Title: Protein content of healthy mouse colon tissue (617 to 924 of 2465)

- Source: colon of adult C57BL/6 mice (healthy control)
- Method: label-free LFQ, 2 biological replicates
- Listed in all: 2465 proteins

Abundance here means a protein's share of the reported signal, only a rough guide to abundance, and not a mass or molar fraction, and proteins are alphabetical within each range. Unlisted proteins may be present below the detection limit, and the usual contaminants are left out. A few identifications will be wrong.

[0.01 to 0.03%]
- Acetoacetyl-CoA synthetase (Aacs)
- Putative adenosylhomocysteinase 3 (Ahcyl2)
- GTP:AMP phosphotransferase AK3, mitochondrial (Ak3)
- Aldose reductase-related protein 2 (Akr1b8)
- 3-alpha-hydroxysteroid dehydrogenase type 1 (Akr1c14)
- Delta-1-pyrroline-5-carboxylate synthase (Aldh18a1)
- Cytosolic 10-formyltetrahydrofolate dehydrogenase (Aldh1l1)
- 4-trimethylaminobutyraldehyde dehydrogenase (Aldh9a1)
- Fructose-bisphosphate aldolase B (Aldob)
- Acidic leucine-rich nuclear phosphoprotein 32 family member B (Anp32b)
- AP-1 complex subunit beta-1 (Ap1b1)
- AP-1 complex subunit gamma-1 (Ap1g1)
- AP-2 complex subunit alpha-1 (Ap2a1)
- AP-2 complex subunit mu (Ap2m1)
- ADP-ribosylation factor 1 (Arf1/Arf3/Arf2)
- ADP-ribosylation factor GTPase-activating protein 3 (Arfgap3)
- ADP-ribosylation factor-like protein 1 (Arl1)
- Actin-related protein 2/3 complex subunit 3 (Arpc3)
- Atlastin-3 (Atl3)
- Copper transport protein ATOX1 (Atox1)
- ATP synthase F(1) complex subunit epsilon, mitochondrial (Atp5f1e)
- ATPase inhibitor, mitochondrial (Atp5if1)
- ATP synthase peripheral stalk subunit F6, mitochondrial (Atp5pf)
- V-type proton ATPase catalytic subunit A (Atp6v1a)
- Beta-1,3-galactosyltransferase 5 (B3galt5)
- UDP-GlcNAc:betaGal beta-1,3-N-acetylglucosaminyltransferase 7 (B3gnt7)
- Beta-1,4 N-acetylgalactosaminyltransferase 2 (B4galnt2)
- Barrier-to-autointegration factor (Banf1)
- Branched-chain-amino-acid aminotransferase, mitochondrial (Bcat2)
- eIF5-mimic protein 2 (Bzw1)
- Complement C3 (C3)
- Calcium-binding protein 39 (Cab39)
- Calumenin (Calu)
- Calcium/calmodulin-dependent protein kinase type II subunit delta (Camk2d/Camk2a)
- Calpain-1 catalytic subunit (Capn1)
- F-actin-capping protein subunit alpha-1 (Capza1)
- Caspase-1 (Casp1)
- Caveolae-associated protein 2 (Cavin2)
- Caveolae-associated protein 3 (Cavin3)
- Chromobox protein homolog 3 (Cbx3)
- Cadherin-1 (Cdh1)
- Carboxylesterase 1D (Ces1d)
- Cofilin-2 (Cfl2)
- Charged multivesicular body protein 4b (Chmp4b)
- CDGSH iron-sulfur domain-containing protein 1 (Cisd1)
- Clathrin light chain A (Clta)
- Clathrin light chain B (Cltb)
- CCHC-type zinc finger nucleic acid binding protein (Cnbp)
- Cytosolic non-specific dipeptidase (Cndp2)
- Collagen alpha-1(XVIII) chain (Col18a1)
- Collagen alpha-2(I) chain (Col1a2)
- Collagen alpha-1(IV) chain (Col4a1)
- Collagen alpha-2(IV) chain (Col4a2)
- Coactosin-like protein (Cotl1)
- Cytochrome c oxidase subunit 7C, mitochondrial (Cox7c)
- Carboxypeptidase B (Cpb1)
- Carnitine O-palmitoyltransferase 1, liver isoform (Cpt1a)
- Lambda-crystallin homolog (Cryl1)
- Cystatin-B (Cstb)
- C-terminal-binding protein 1 (Ctbp1)
- Cathepsin B (Ctsb)
- Cathepsin D (Ctsd)
- Src substrate cortactin (Cttn)
- Cytoplasmic FMR1-interacting protein 1 (Cyfip1/Cyfip2)
- Cytochrome P450 2C55 (Cyp2c55)
- Dolichyl-diphosphooligosaccharide--protein glycosyltransferase subunit DAD1 (Dad1)
- Acyl-CoA-binding protein (Dbi)
- Lipoamide acyltransferase component of branched-chain alpha-keto acid dehydrogenase complex, mitochondrial (Dbt)
- Dynactin subunit 2 (Dctn2)
- DNA damage-binding protein 1 (Ddb1)
- Probable ATP-dependent RNA helicase DDX17 (Ddx17)
- 2,4-dienoyl-CoA reductase [(3E)-enoyl-CoA-producing], mitochondrial (Decr1)
- ATP-dependent RNA helicase DHX15 (Dhx15)
- Dihydrolipoyllysine-residue succinyltransferase component of 2-oxoglutarate dehydrogenase complex, mitochondrial (Dlst)
- DnaJ homolog subfamily B member 11 (Dnajb11)
- DnaJ homolog subfamily C member 3 (Dnajc3)
- Aspartyl aminopeptidase (Dnpep)
- Dipeptidyl peptidase 3 (Dpp3)
- Dihydropyrimidinase-related protein 3 (Dpysl3)
- Delta(3,5)-Delta(2,4)-dienoyl-CoA isomerase, mitochondrial (Ech1)
- EF-hand domain-containing protein D2 (Efhd2)
- Eukaryotic translation initiation factor 2 subunit 1 (Eif2s1)
- Eukaryotic translation initiation factor 2 subunit 2 (Eif2s2)
- Eukaryotic translation initiation factor 3 subunit C (Eif3c)
- Eukaryotic translation initiation factor 3 subunit F (Eif3f)
- Eukaryotic translation initiation factor 3 subunit L (Eif3l)
- Eukaryotic translation initiation factor 4 gamma 1 (Eif4g1)
- Eukaryotic translation initiation factor 4H (Eif4h)
- ELAV-like protein 1 (Elavl1)
- EMILIN-1 (Emilin1)
- Endoplasmic reticulum aminopeptidase 1 (Erap1)
- Endoplasmic reticulum resident protein 44 (Erp44)
- Extended synaptotagmin-1 (Esyt1)
- Eukaryotic peptide chain release factor subunit 1 (Etf1)
- Electron transfer flavoprotein-ubiquinone oxidoreductase, mitochondrial (Etfdh)
- Fatty acid-binding protein, intestinal (Fabp2)
- Ubiquitin-like FUBI-ribosomal protein eS30 fusion protein (Fau)
- rRNA 2'-O-methyltransferase fibrillarin (Fbl)
- Peptidyl-prolyl cis-trans isomerase FKBP1A (Fkbp1a)
- Peptidyl-prolyl cis-trans isomerase FKBP2 (Fkbp2)
- Glucose-6-phosphate 1-dehydrogenase X (G6pdx)
- Glycine--tRNA ligase (Gars1)
- Glutamine amidotransferase-like class 1 domain-containing protein 3, mitochondrial (Gatd3)
- Guanylate-binding protein 2 (Gbp2)
- Rab GDP dissociation inhibitor alpha (Gdi1)
- GDP-L-fucose synthase (Gfus)
- Gamma-glutamyl hydrolase (Ggh)
- Golgi apparatus protein 1 (Glg1)
- Glyoxalase domain-containing protein 4 (Glod4)
- Guanine nucleotide-binding protein G(I)/G(S)/G(T) subunit beta-2 (Gnb2)
- Golgi phosphoprotein 3-like (Golph3l)
- Golgi reassembly-stacking protein 2 (Gorasp2)
- Aspartate aminotransferase, cytoplasmic (Got1)
- Glutathione peroxidase 1 (Gpx1)
- Glutathione synthetase (Gss)
- Glutathione S-transferase theta-3 (Gstt3)
- H-2 class I histocompatibility antigen, K-B alpha chain (H2-K1)
- 2-Hydroxyacid oxidase 2 (Hao2)
- Hepatoma-derived growth factor (Hdgf)
- Beta-hexosaminidase subunit beta (Hexb)
- Hexokinase-2 (Hk2)
- High mobility group protein HMG-I/HMG-Y (Hmga1)
- Heterogeneous nuclear ribonucleoprotein H2 (Hnrnph2)
- Heterogeneous nuclear ribonucleoprotein U-like protein 2 (Hnrnpul2)
- Heterochromatin protein 1-binding protein 3 (Hp1bp3)
- Hippocalcin-like protein 1 (Hpcal1)
- Hypoxanthine-guanine phosphoribosyltransferase (Hprt1)
- Estradiol 17-beta-dehydrogenase 11 (Hsd17b11)
- Very-long-chain 3-oxoacyl-CoA reductase (Hsd17b12)
- Isocitrate dehydrogenase [NAD] subunit gamma 1, mitochondrial (Idh3g)
- Inositol monophosphatase 1 (Impa1)
- Importin-5 (Ipo5)
- Integrin alpha-5 (Itga5)
- Integrin alpha-6 (Itga6)
- Isovaleryl-CoA dehydrogenase, mitochondrial (Ivd)
- Immunoglobulin J chain (Jchain)
- KN motif and ankyrin repeat domain-containing protein 2 (Kank2)
- ER lumen protein-retaining receptor 2 (Kdelr2/Kdelr1/Kdelr3)
- KH domain-containing, RNA-binding, signal transduction-associated protein 1 (Khdrbs1)
- Importin subunit beta-1 (Kpnb1)
- Kinectin (Ktn1)
- Laminin subunit alpha-5 (Lama5)
- Laminin subunit beta-2 (Lamb2)
- Lysosome-associated membrane glycoprotein 2 (Lamp2)
- Delta(14)-sterol reductase LBR (Lbr)
- Mitochondrial proton/calcium exchanger protein (Letm1)
- Galectin-9 (Lgals9)
- LIM and senescent cell antigen-like-containing domain protein 1 (Lims1)
- Protein ERGIC-53 (Lman1)
- Vesicular integral-membrane protein VIP36 (Lman2)
- Leiomodin-1 (Lmod1)
- Ig lambda-1 chain C region (LOC207685)
- Leucine-rich PPR motif-containing protein, mitochondrial (Lrpprc)
- Mesencephalic astrocyte-derived neurotrophic factor (Manf)
- Amine oxidase [flavin-containing] B (Maob)
- Microtubule-associated protein 4 (Map4)
- Mitogen-activated protein kinase 1 (Mapk1)
- Microtubule-associated protein RP/EB family member 1 (Mapre1)
- S-adenosylmethionine synthase isoform type-2 (Mat2a)
- Cell surface glycoprotein MUC18 (Mcam)
- NAD-dependent malic enzyme, mitochondrial (Me2)
- Glutathione S-transferase 3, mitochondrial (Mgst3)
- Mitochondrial amidoxime reducing component 2 (Mtarc2)
- Alpha-N-acetylgalactosaminidase (Naga)
- Nucleosome assembly protein 1-like 1 (Nap1l1)
- NADH dehydrogenase [ubiquinone] 1 alpha subcomplex subunit 13 (Ndufa13)
- NADH dehydrogenase [ubiquinone] 1 alpha subcomplex subunit 6 (Ndufa6)
- NADH dehydrogenase [ubiquinone] 1 alpha subcomplex subunit 8 (Ndufa8)
- NADH dehydrogenase [ubiquinone] 1 alpha subcomplex subunit 9, mitochondrial (Ndufa9)
- NADH dehydrogenase [ubiquinone] 1 beta subcomplex subunit 5, mitochondrial (Ndufb5)
- NADH dehydrogenase [ubiquinone] iron-sulfur protein 3, mitochondrial (Ndufs3)
- NADH dehydrogenase [ubiquinone] iron-sulfur protein 4, mitochondrial (Ndufs4)
- NADH dehydrogenase [ubiquinone] iron-sulfur protein 5 (Ndufs5)
- NADH dehydrogenase [ubiquinone] iron-sulfur protein 6, mitochondrial (Ndufs6)
- Protein Niban 1 (Niban1)
- Puromycin-sensitive aminopeptidase (Npepps)
- Vesicle-fusing ATPase (Nsf)
- NSFL1 cofactor p47 (Nsfl1c)
- 5'(3')-deoxyribonucleotidase, cytosolic type (Nt5c)
- Nuclear mitotic apparatus protein 1 (Numa1)
- Nuclear pore complex protein Nup98-Nup96 (Nup98)
- Ornithine aminotransferase, mitochondrial (Oat)
- OCIA domain-containing protein 2 (Ociad2)
- Succinyl-CoA:3-ketoacid coenzyme A transferase 1, mitochondrial (Oxct1)
- Protein kinase C and casein kinase substrate in neurons protein 2 (Pacsin2)
- Bifunctional 3'-phosphoadenosine 5'-phosphosulfate synthase 2 (Papss2)
- Pyruvate carboxylase, mitochondrial (Pc)
- Poly(rC)-binding protein 2 (Pcbp2)
- Propionyl-CoA carboxylase alpha chain, mitochondrial (Pcca)
- Phosphoenolpyruvate carboxykinase [GTP], mitochondrial (Pck2)
- Pyruvate dehydrogenase E1 component subunit beta, mitochondrial (Pdhb)
- 6-phosphogluconolactonase (Pgls)
- Phosphopentomutase (Pgm2)
- Glycerol-3-phosphate phosphatase (Pgp)
- Polymeric immunoglobulin receptor (Pigr)
- Pancreatic triacylglycerol lipase (Pnlip)
- NADPH--cytochrome P450 reductase (Por)
- Protein phosphatase 1 regulatory subunit 12B (Ppp1r12b)
- Thioredoxin-dependent peroxide reductase, mitochondrial (Prdx3)
- Prolyl endopeptidase (Prep)
- Prolyl-tRNA synthetase associated domain-containing protein 1 (Prorsd1)
- Pre-mRNA-processing factor 19 (Prpf19)
- Pre-mRNA-processing-splicing factor 8 (Prpf8)
- Proteasome subunit alpha type-2 (Psma2)
- Proteasome subunit alpha type-5 (Psma5)
- Proteasome subunit beta type-3 (Psmb3)
- Proteasome subunit beta type-4 (Psmb4)
- Proteasome subunit beta type-5 (Psmb5)
- 26S proteasome regulatory subunit 4 (Psmc1)
- 26S proteasome regulatory subunit 7 (Psmc2)
- 26S proteasome non-ATPase regulatory subunit 1 (Psmd1)
- 26S proteasome non-ATPase regulatory subunit 11 (Psmd11)
- 26S proteasome non-ATPase regulatory subunit 13 (Psmd13)
- 26S proteasome non-ATPase regulatory subunit 4 (Psmd4)
- 26S proteasome non-ATPase regulatory subunit 6 (Psmd6)
- 26S proteasome non-ATPase regulatory subunit 7 (Psmd7)
- Parathymosin (Ptms)
- Apoptosis-associated speck-like protein containing a CARD (Pycard)
- Pregnancy zone protein (Pzp)
- Glutamine--tRNA ligase (Qars1)
- Ras-related protein Rab-10 (Rab10)
- Ras-related protein Rab-18 (Rab18)
- UV excision repair protein RAD23 homolog B (Rad23b)
- Ran-specific GTPase-activating protein (Ranbp1)
- Histone-binding protein RBBP4 (Rbbp4)
- RNA-binding protein 3 (Rbm3)
- RNA binding motif protein, X-linked-like-1 (Rbmxl1)
- Regenerating islet-derived protein 4 (Reg4)
- Aminopeptidase B (Rnpep)
- Large ribosomal subunit protein eL22 (Rpl22)
- Large ribosomal subunit protein eL29 (Rpl29)
- Large ribosomal subunit protein uL29 (Rpl35)
- Large ribosomal subunit protein eL42 (Rpl36a)
- Large ribosomal subunit protein eL43 (Rpl37a)
- Small ribosomal subunit protein uS8 (Rps15a)
- Small ribosomal subunit protein uS14 (Rps29)
- Ras suppressor protein 1 (Rsu1)
- RNA-splicing ligase RtcB homolog (Rtcb)
- Reticulon-1 (Rtn1)
- Reticulon-3 (Rtn3)
- Reticulon-4 (Rtn4)
- Protein S100-A11 (S100a11)
- Protein S100-A13 (S100a13)
- Phosphatidylinositol-3-phosphatase SAC1 (Sacm1l)
- Deoxynucleoside triphosphate triphosphohydrolase SAMHD1 (Samhd1)
- Small COPII coat GTPase SAR1A (Sar1a)
- Protein SEC13 homolog (Sec13)
- Protein transport protein Sec23A (Sec23a)
- Protein transport protein Sec23B (Sec23b)
- Septin-11 (Septin11)
- Septin-2 (Septin2)
- Alpha-1-antitrypsin 1-5 (Serpina1e)
- Serpin B5 (Serpinb5)
- Protein SET (Set)
- Splicing factor 3B subunit 3 (Sf3b3)
- Adapter Sh3bgrl (Sh3bgrl)
- Serine hydroxymethyltransferase, cytosolic (Shmt1)
- Monocarboxylate transporter 1 (Slc16a1)
- Tricarboxylate transport protein, mitochondrial (Slc25a1)
- Mitochondrial 2-oxoglutarate/malate carrier protein (Slc25a11)
- Electrogenic aspartate/glutamate antiporter SLC25A12, mitochondrial (Slc25a12)
- SWI/SNF complex subunit SMARCC2 (Smarcc2)
- U5 small nuclear ribonucleoprotein 200 kDa helicase (Snrnp200)
- Superoxide dismutase [Mn], mitochondrial (Sod2)
- Sorbin and SH3 domain-containing protein 2 (Sorbs2)
- Serine protease inhibitor Kazal-type 1 (Spink1)
- Serine/arginine-rich splicing factor 3 (Srsf3)
- Serine/arginine-rich splicing factor 6 (Srsf6)
- Lupus La protein homolog (Ssb)
- Translocon-associated protein subunit alpha (Ssr1)
- Hsc70-interacting protein (St13)
- Signal transducer and activator of transcription 1 (Stat1)
- Sulfotransferase 1A1 (Sult1a1)
- Sulfotransferase 1B1 (Sult1b1)
- Small ubiquitin-related modifier 2 (Sumo2)
- Surfeit locus protein 4 (Surf4)
- Prolactin-induced protein (Sval1)
- Supervillin (Svil)
- Very-long-chain enoyl-CoA reductase (Tecr)
- Testin (Tes)
- Talin-2 (Tln2)
- Transmembrane emp24 domain-containing protein 2 (Tmed2)
- Transmembrane emp24 domain-containing protein 7 (Tmed7)
- Transmembrane emp24 domain-containing protein 9 (Tmed9)
- AAM-B protein (Tmt1a)
- Tenascin XB (Tnxb)
- Tubulin polymerization-promoting protein family member 3 (Tppp3)
- Heat shock protein 75 kDa, mitochondrial (Trap1)
- Transcription intermediary factor 1-beta (Trim28)
- Tripartite motif-containing 30B (Trim30b)
- Tetraspanin-8 (Tspan8)
- Thioredoxin domain-containing protein 17 (Txndc17)
- Thioredoxin-like protein 1 (Txnl1)
- Thioredoxin reductase 1, cytoplasmic (Txnrd1)
- Splicing factor U2AF 65 kDa subunit (U2af2)
- UDP-N-acetylhexosamine pyrophosphorylase (Uap1)
- Ubiquitin-conjugating enzyme E2 L3 (Ube2l3)
- Ubiquitin-conjugating enzyme E2 variant 1 (Ube2v1)
- UDP-glucuronosyltransferase (Ugt2b34)
- Cytochrome b-c1 complex subunit 6, mitochondrial (Uqcrh)
- General vesicular transport factor p115 (Uso1)
- Vesicle-associated membrane protein-associated protein A (Vapa)
- Vasodilator-stimulated phosphoprotein (Vasp)
- von Willebrand factor A domain-containing protein 5A (Vwa5a)
- Exportin-1 (Xpo1)
- Tyrosine--tRNA ligase, cytoplasmic (Yars1)
- Y-box-binding protein 1 (Ybx1)
- Zinc finger CCCH domain-containing protein 18 (Zc3h18)